Protein abundance in mock-transduced human HEK-293T cells at 26 hours [1-264 of 794]

HEK-293T human embryonic kidney cells were treated with a mock pseudovirion preparation in polybrene-containing medium and harvested after 26 hours, as the control for HIV-1 and HIV-2 pseudovirion transduction at the same time point. Whole-cell lysates were separated briefly on a gel, digested and analysed by LC-MS/MS.

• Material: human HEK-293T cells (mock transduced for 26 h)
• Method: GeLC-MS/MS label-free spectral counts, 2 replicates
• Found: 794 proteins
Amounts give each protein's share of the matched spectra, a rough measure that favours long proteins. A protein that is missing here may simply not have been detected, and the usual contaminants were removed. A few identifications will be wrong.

rank	gene	protein	share (ppm)
1	HSPD1	60 kDa heat shock protein, mitochondrial	38000
2	ACTG1	Actin, cytoplasmic 2	35000
3	ENO1	Alpha-enolase	17000
4	ALDOA	Fructose-bisphosphate aldolase A	13000
5	EEF2	Elongation factor 2	13000
6	HSPA1A/HSPA1B	Heat shock 70 kDa protein 1A	13000
7	HSPA8	Heat shock cognate 71 kDa protein	12000
8	HNRNPA2B1	Heterogeneous nuclear ribonucleoproteins A2/B1	12000
9	H1-4	Histone H1.4	11000
10	NPM1	Nucleophosmin	11000
11	H2AC12/H2AC11/H2AC18	Histone H2A type 1-H	11000
12	EEF1A1/EEF1A1P5	Elongation factor 1-alpha 1	10000
13	NCL	Nucleolin	9900
14	H2BC15	Histone H2B type 1-N	9300
15	VIM	Vimentin	9200
16	FLNA	Filamin-A	9100
17	CKB	Creatine kinase B-type	8900
18	HNRNPM	Heterogeneous nuclear ribonucleoprotein M	8700
19	KHSRP	Far upstream element-binding protein 2	8700
20	SFPQ	Splicing factor, proline- and glutamine-rich	8600
21	NONO	Non-POU domain-containing octamer-binding protein	8100
22	HSPA5	Endoplasmic reticulum chaperone BiP	7400
23	PKM	Pyruvate kinase PKM	7200
24	PDIA3	Protein disulfide-isomerase A3	6600
25	HNRNPU	Heterogeneous nuclear ribonucleoprotein U	6400
26	ATP5F1B	ATP synthase F(1) complex subunit beta, mitochondrial	6400
27	TUBB	Tubulin beta chain	6400
28	TRIM28	Transcription intermediary factor 1-beta	6300
29	HSPA9	Stress-70 protein, mitochondrial	6200
30	VCP	Transitional endoplasmic reticulum ATPase	6100
31	PPIA	Peptidyl-prolyl cis-trans isomerase A	6000
32	HNRNPK	Heterogeneous nuclear ribonucleoprotein K	6000
33	DDX17	Probable ATP-dependent RNA helicase DDX17	5900
34	MDH2	Malate dehydrogenase, mitochondrial	5800
35	UBA1	Ubiquitin-like modifier-activating enzyme 1	5600
36	ATP5F1A	ATP synthase F(1) complex subunit alpha, mitochondrial	5500
37	RPS27A	Ubiquitin-ribosomal protein eS31 fusion protein	5300
38	EEF1G	Elongation factor 1-gamma	5300
39	CCT3	T-complex protein 1 subunit gamma	5300
40	RPL4	Large ribosomal subunit protein uL4	5200
41	PHGDH	D-3-phosphoglycerate dehydrogenase	5200
42	HNRNPC	Heterogeneous nuclear ribonucleoproteins C1/C2	4900
43	H3C15	Histone H3.2	4800
44	RBMX	RNA-binding motif protein, X chromosome	4700
45	GAPDH	Glyceraldehyde-3-phosphate dehydrogenase	4600
46	HNRNPA1	Heterogeneous nuclear ribonucleoprotein A1	4600
47	STIP1	Stress-induced-phosphoprotein 1	4500
48	TUBA1B	Tubulin alpha-1B chain	4400
49	YWHAZ	14-3-3 protein zeta/delta	4400
50	RPL6	Large ribosomal subunit protein eL6	4300
51	TKT	Transketolase	4200
52	H4C1	Histone H4	4100
53	PARP1	Poly [ADP-ribose] polymerase 1	4100
54	HSP90AB1	Heat shock protein HSP 90-beta	4100
55	ATP1A1	Sodium/potassium-transporting ATPase subunit alpha-1	4000
56	RPL24	Large ribosomal subunit protein eL24	3900
57	TPI1	Triosephosphate isomerase	3700
58	HMGB1	High mobility group protein B1	3600
59	HSP90AA1	Heat shock protein HSP 90-alpha	3500
60	EIF4A1	Eukaryotic initiation factor 4A-I	3500
61	EIF3A	Eukaryotic translation initiation factor 3 subunit A	3500
62	CCT8	T-complex protein 1 subunit theta	3400
63	LDHB	L-lactate dehydrogenase B chain	3300
64	CFL1	Cofilin-1	3300
65	EEF1D	Elongation factor 1-delta	3100
66	SRRM2	Serine/arginine repetitive matrix protein 2	3100
67	SRSF1	Serine/arginine-rich splicing factor 1	3100
68	PHB	Prohibitin	3100
69	PCBP1	Poly(rC)-binding protein 1	3100
70	RPL5	Large ribosomal subunit protein uL18	3000
71	RPL19	Large ribosomal subunit protein eL19	2900
72	CCT5	T-complex protein 1 subunit epsilon	2900
73	MYH9	Myosin-9	2900
74	PLEC	Plectin	2900
75	RPL8	Large ribosomal subunit protein uL2	2800
76	SF3B2	Splicing factor 3B subunit 2	2800
77	HNRNPDL	Heterogeneous nuclear ribonucleoprotein D-like	2800
78	PDIA4	Protein disulfide-isomerase A4	2800
79	PGAM1	Phosphoglycerate mutase 1	2800
80	TLN1	Talin-1	2700
81	RPL14	Large ribosomal subunit protein eL14	2700
82	YWHAQ	14-3-3 protein theta	2700
83	AMY1A/AMY1B/AMY1C	Alpha-amylase 1A	2700
84	PRDX1	Peroxiredoxin-1	2600
85	CCT4	T-complex protein 1 subunit delta	2600
86	RPL13	Large ribosomal subunit protein eL13	2600
87	ACTN4	Alpha-actinin-4	2600
88	CCT2	T-complex protein 1 subunit beta	2500
89	YBX1	Y-box-binding protein 1	2500
90	PLS3	Plastin-3	2500
91	RPL3	Large ribosomal subunit protein uL3	2500
92	MTHFD1	C-1-tetrahydrofolate synthase, cytoplasmic	2400
93	FASN	Fatty acid synthase	2400
94	SRSF2	Serine/arginine-rich splicing factor 2	2400
95	RPS6	Small ribosomal subunit protein eS6	2400
96	RPS5	Small ribosomal subunit protein uS7	2400
97	H1-2	Histone H1.2	2400
98	HNRNPL	Heterogeneous nuclear ribonucleoprotein L	2400
99	NUMA1	Nuclear mitotic apparatus protein 1	2300
100	FUBP1	Far upstream element-binding protein 1	2300
101	MATR3	Matrin-3	2300
102	AK2	Adenylate kinase 2, mitochondrial	2300
103	YWHAE	14-3-3 protein epsilon	2200
104	PA2G4	Proliferation-associated protein 2G4	2200
105	PGK1	Phosphoglycerate kinase 1	2100
106	RPS12	Small ribosomal subunit protein eS12	2100
107	HSP90B1	Endoplasmin	2100
108	XRCC6	X-ray repair cross-complementing protein 6	2100
109	AMOT	Angiomotin	2000
110	TUBB4B	Tubulin beta-4B chain	2000
111	PTBP1	Polypyrimidine tract-binding protein 1	2000
112	EZR	Ezrin	2000
113	EIF4G1	Eukaryotic translation initiation factor 4 gamma 1	2000
114	PRKDC	DNA-dependent protein kinase catalytic subunit	2000
115	HNRNPA3	Heterogeneous nuclear ribonucleoprotein A3	2000
116	DHX9	ATP-dependent RNA helicase A	2000
117	RPL7A	Large ribosomal subunit protein eL8	1900
118	DDX5	Probable ATP-dependent RNA helicase DDX5	1900
119	IMPDH2	Inosine-5'-monophosphate dehydrogenase 2	1900
120	KHDRBS1	KH domain-containing, RNA-binding, signal transduction-associated protein 1	1900
121	RPS8	Small ribosomal subunit protein eS8	1900
122	BCLAF1	Bcl-2-associated transcription factor 1	1900
123	TPR	Nucleoprotein TPR	1900
124	CDC37	Hsp90 co-chaperone Cdc37	1900
125	SRSF6	Serine/arginine-rich splicing factor 6	1900
126	CACYBP	Calcyclin-binding protein	1900
127	TCP1	T-complex protein 1 subunit alpha	1800
128	PABPC1	Polyadenylate-binding protein 1	1800
129	RPSA	Small ribosomal subunit protein uS2	1800
130	FLNB	Filamin-B	1800
131	SRSF3	Serine/arginine-rich splicing factor 3	1800
132	P4HB	Protein disulfide-isomerase	1800
133	RPS3A	Small ribosomal subunit protein eS1	1700
134	HNRNPAB	Heterogeneous nuclear ribonucleoprotein A/B	1700
135	YWHAB	14-3-3 protein beta/alpha	1700
136	XRCC5	X-ray repair cross-complementing protein 5	1700
137	PCNA	Proliferating cell nuclear antigen	1700
138	RPS14	Small ribosomal subunit protein uS11	1700
139	VCL	Vinculin	1700
140	LUC7L2	Putative RNA-binding protein Luc7-like 2	1700
141	CCT7	T-complex protein 1 subunit eta	1700
142	SYNCRIP	Heterogeneous nuclear ribonucleoprotein Q	1700
143	HNRNPD	Heterogeneous nuclear ribonucleoprotein D0	1600
144	PDCD6IP	Programmed cell death 6-interacting protein	1600
145	EIF5A	Eukaryotic translation initiation factor 5A-1	1600
146	KPNB1	Importin subunit beta-1	1600
147	CSE1L	Exportin-2	1600
148	NASP	Nuclear autoantigenic sperm protein	1600
149	HNRNPH1	Heterogeneous nuclear ribonucleoprotein H	1600
150	RPL26	Large ribosomal subunit protein uL24	1500
151	ILF3	Interleukin enhancer-binding factor 3	1500
152	GANAB	Neutral alpha-glucosidase AB	1500
153	CAPRIN1	Caprin-1	1500
154	SF1	Splicing factor 1	1500
155	PRKCSH	Glucosidase 2 subunit beta	1500
156	PFN1	Profilin-1	1500
157	SMC1A	Structural maintenance of chromosomes protein 1A	1500
158	PGRMC1	Membrane-associated progesterone receptor component 1	1500
159	RRBP1	Ribosome-binding protein 1	1500
160	RUVBL2	RuvB-like 2	1500
161	THRAP3	Thyroid hormone receptor-associated protein 3	1500
162	SUPT16H	FACT complex subunit SPT16	1500
163	RPS7	Small ribosomal subunit protein eS7	1500
164	KPNA2	Importin subunit alpha-1	1500
165	H2AC4/H2AC25	Histone H2A type 1-B/E	1400
166	RPS20	Small ribosomal subunit protein uS10	1400
167	IGF2BP1	Insulin-like growth factor 2 mRNA-binding protein 1	1400
168	CPSF6	Cleavage and polyadenylation specificity factor subunit 6	1400
169	EPRS1	Bifunctional glutamate/proline--tRNA ligase	1400
170	HNRNPA0	Heterogeneous nuclear ribonucleoprotein A0	1400
171	ANP32A	Acidic leucine-rich nuclear phosphoprotein 32 family member A	1400
172	HSPA4	Heat shock 70 kDa protein 4	1400
173	RPL7	Large ribosomal subunit protein uL30	1400
174	PRDX6	Peroxiredoxin-6	1400
175	RPL12	Large ribosomal subunit protein uL11	1400
176	KIF5B	Kinesin-1 heavy chain	1400
177	LDHA	L-lactate dehydrogenase A chain	1400
178	SND1	Staphylococcal nuclease domain-containing protein 1	1300
179	PAICS	Bifunctional phosphoribosylaminoimidazole carboxylase/phosphoribosylaminoimidazole succinocarboxamide synthetase	1300
180	SF3B1	Splicing factor 3B subunit 1	1300
181	RPL11	Large ribosomal subunit protein uL5	1300
182	EEF1B2	Elongation factor 1-beta	1300
183	ACLY	ATP-citrate synthase	1300
184	DLD	Dihydrolipoyl dehydrogenase, mitochondrial	1300
185	U2AF2	Splicing factor U2AF 65 kDa subunit	1300
186	SLC1A5	Neutral amino acid transporter B(0)	1300
187	RPS19	Small ribosomal subunit protein eS19	1300
188	DHX15	ATP-dependent RNA helicase DHX15	1300
189	RPL10A	Large ribosomal subunit protein uL1	1300
190	RPS11	Small ribosomal subunit protein uS17	1300
191	LMNB1	Lamin-B1	1300
192	MCM3	DNA replication licensing factor MCM3	1300
193	RANBP1	Ran-specific GTPase-activating protein	1300
194	HTATSF1	17S U2 SnRNP complex component HTATSF1	1300
195	RARS1	Arginine--tRNA ligase, cytoplasmic	1200
196	PDIA6	Protein disulfide-isomerase A6	1200
197	ATIC	Bifunctional purine biosynthesis protein ATIC	1200
198	CLTC	Clathrin heavy chain 1	1200
199	RAN	GTP-binding nuclear protein Ran	1200
200	EIF3C	Eukaryotic translation initiation factor 3 subunit C	1200
201	SERBP1	Plasminogen activator inhibitor 1 RNA-binding protein	1200
202	CCT6A	T-complex protein 1 subunit zeta	1200
203	ATAD3A	ATPase family AAA domain-containing protein 3A	1100
204	SHMT2	Serine hydroxymethyltransferase, mitochondrial	1100
205	RPL29	Large ribosomal subunit protein eL29	1100
206	SFXN1	Sideroflexin-1	1100
207	VARS1	Valine--tRNA ligase	1100
208	ST13	Hsc70-interacting protein	1100
209	HNRNPR	Heterogeneous nuclear ribonucleoprotein R	1100
210	RPS10	Small ribosomal subunit protein eS10	1100
211	SF3A1	Splicing factor 3A subunit 1	1100
212	LARP1	La-related protein 1	1100
213	ALYREF	THO complex subunit 4	1100
214	SRSF5	Serine/arginine-rich splicing factor 5	1000
215	H1-3	Histone H1.3	1000
216	SNRNP70	U1 small nuclear ribonucleoprotein 70 kDa	1000
217	ERP29	Endoplasmic reticulum resident protein 29	1000
218	DDX21	Nucleolar RNA helicase 2	1000
219	CAPZB	F-actin-capping protein subunit beta	990
220	PSMA1	Proteasome subunit alpha type-1	980
221	ZC3HAV1	Zinc finger CCCH-type antiviral protein 1	980
222	LRRC47	Leucine-rich repeat-containing protein 47	970
223	RANGAP1	Ran GTPase-activating protein 1	970
224	RUVBL1	RuvB-like 1	970
225	MIF	Macrophage migration inhibitory factor	960
226	RBM14	RNA-binding protein 14	960
227	CHD4	Chromodomain-helicase-DNA-binding protein 4	960
228	CSTF2	Cleavage stimulation factor subunit 2	960
229	IMMT	MICOS complex subunit MIC60	960
230	RPL23	Large ribosomal subunit protein uL14	950
231	RPL18	Large ribosomal subunit protein eL18	950
232	CKAP4	Cytoskeleton-associated protein 4	940
233	CAD	Multifunctional protein CAD	940
234	AHCY	Adenosylhomocysteinase	940
235	FKBP4	Peptidyl-prolyl cis-trans isomerase FKBP4	930
236	ACAT1	Acetyl-CoA acetyltransferase, mitochondrial	930
237	PRMT5	Protein arginine N-methyltransferase 5	920
238	IRS4	Insulin receptor substrate 4	910
239	MAPRE1	Microtubule-associated protein RP/EB family member 1	910
240	MYH10	Myosin-10	910
241	SLC25A5	ADP/ATP translocase 2	900
242	SNW1	SNW domain-containing protein 1	900
243	RPL17	Large ribosomal subunit protein uL22	900
244	CALR	Calreticulin	890
245	LRRC59	Leucine-rich repeat-containing protein 59	890
246	SSB	Lupus La protein	890
247	KARS1	Lysine--tRNA ligase	890
248	DDX39B	Spliceosome RNA helicase DDX39B	880
249	PRPF6	Pre-mRNA-processing factor 6	870
250	AIMP1	Aminoacyl tRNA synthase complex-interacting multifunctional protein 1	870
251	RBBP7	Histone-binding protein RBBP7	870
252	RPL28	Large ribosomal subunit protein eL28	860
253	PCBP2	Poly(rC)-binding protein 2	860
254	PPP2R1A	Serine/threonine-protein phosphatase 2A 65 kDa regulatory subunit A alpha isoform	860
255	EIF4B	Eukaryotic translation initiation factor 4B	860
256	TPM4	Tropomyosin alpha-4 chain	860
257	CAPZA1	F-actin-capping protein subunit alpha-1	850
258	RHOA	Transforming protein RhoA	840
259	QKI	KH domain-containing RNA-binding protein QKI	840
260	APRT	Adenine phosphoribosyltransferase	830
261	TAGLN2	Transgelin-2	830
262	CALM1/CALM2/CALM3	Calmodulin-1	820
263	PABPN1	Polyadenylate-binding protein 2	810
264	EMD	Emerin	810

Mitochondrial HSP60 and cytoplasmic actin top the list, followed by glycolytic enzymes, heat shock proteins, histones, nucleolin and nucleophosmin. Many abundant nuclear RNA-binding proteins (hnRNPs, SFPQ, NONO, KHSRP, DDX17) reflect the high transcriptional and splicing activity of this rapidly dividing line.